CHLRE_11g479500v5 – Large ribosomal subunit protein uL4c, Chlamydomonas reinhardtii

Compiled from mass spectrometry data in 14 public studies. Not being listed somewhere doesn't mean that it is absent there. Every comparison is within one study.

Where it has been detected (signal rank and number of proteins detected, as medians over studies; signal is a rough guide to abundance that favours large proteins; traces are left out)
- cultured cells | #390 of 2600 (12 studies, middle half 280 to 510)

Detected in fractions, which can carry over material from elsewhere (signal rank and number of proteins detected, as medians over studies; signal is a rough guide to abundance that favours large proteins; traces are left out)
- cultured cells, thylakoids | #420 of 2200 (1 study)

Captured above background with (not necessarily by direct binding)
- uL5c-HA pull-down vs untagged control, both at 25 °C, in anti-HA pull-downs of plastid ribosomes (uL5c-HA) from Chlamydomonas reinhardtii CC-1690 cells vs anti-HA pull-downs from Chlamydomonas reinhardtii CC-1690 cells without HA-tagged protein: 25-fold (n=3)
- uL5c-HA pull-down vs untagged control, both after 15 min at 40 °C, in anti-HA pull-downs of plastid ribosomes (uL5c-HA) from Chlamydomonas reinhardtii CC-1690 cells vs anti-HA pull-downs from Chlamydomonas reinhardtii CC-1690 cells without HA-tagged protein: 6.5-fold (n=3)
- uL5c-HA pull-down vs untagged control, both after 180 min at 40 °C, in anti-HA pull-downs of plastid ribosomes (uL5c-HA) from Chlamydomonas reinhardtii CC-1690 cells vs anti-HA pull-downs from Chlamydomonas reinhardtii CC-1690 cells without HA-tagged protein: 28-fold (n=3)